Title: Felis catus Dipeptidyl peptidase 3 (DPP3)

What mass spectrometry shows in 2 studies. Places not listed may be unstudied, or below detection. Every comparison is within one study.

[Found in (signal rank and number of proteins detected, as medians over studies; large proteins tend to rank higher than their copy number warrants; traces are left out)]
- connective tissue | no. 1100 of 1800 (1 study)
- skeletal muscle | no. 1200 of 2100 (1 study)
- oocytes | no. 1600 of 3200 (1 study)